Title: GCC2, GRIP and coiled-coil domain containing 2, Sus scrofa

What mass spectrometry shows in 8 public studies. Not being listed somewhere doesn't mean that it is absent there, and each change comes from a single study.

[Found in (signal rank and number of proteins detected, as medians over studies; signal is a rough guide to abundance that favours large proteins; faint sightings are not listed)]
- anterior pituitary cells | rank 780 of 6400 (1 study)
- endometrium | rank 1600 of 5100 (1 study)
- granulosa cells | rank 1500 of 4300 (1 study)
- ileum | rank 1800 of 3300 (1 study)
- duodenum | rank 1900 of 3500 (1 study)
- distal colon | rank 1900 of 3200 (1 study)
- cecum | rank 2100 of 3500 (1 study)
- jejunum | rank 2200 of 3500 (1 study)
- proximal colon | rank 2300 of 3500 (1 study)
- pancreas | rank 3300 of 6500 (2 studies, 2900 to 3700)
- liver | rank 3200 of 5600 (1 study)
- pancreatic ductal organoids | rank 4100 of 8300 (1 study)